# 60S ribosomal protein L14, putative (PF3D7_1431700), Plasmodium falciparum [Q8ILE8]

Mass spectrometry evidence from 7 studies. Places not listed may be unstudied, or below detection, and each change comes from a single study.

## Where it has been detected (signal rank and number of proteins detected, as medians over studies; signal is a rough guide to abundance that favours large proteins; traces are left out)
- cultured cells — no. 120 of 3500 (3 studies, 97 to 300)
- gametocytes — no. 140 of 4300 (1 study)
- asexual blood stage (Plasmodium falciparum with Homo sapiens) — no. 230 of 5900 (1 study)
- cultured cells (Plasmodium falciparum with Homo sapiens) — no. 340 of 2500 (1 study)
- stage V gametocytes — no. 450 of 2300 (1 study)

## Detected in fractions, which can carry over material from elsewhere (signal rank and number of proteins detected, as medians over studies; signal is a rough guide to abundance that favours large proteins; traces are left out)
- gametocytes, 35-45% sucrose fraction — no. 400 of 1700 (1 study)
- gametocytes, 45-60% sucrose fraction — no. 400 of 1700 (1 study)
- gametocytes, 25-35% sucrose fraction — no. 480 of 1600 (1 study)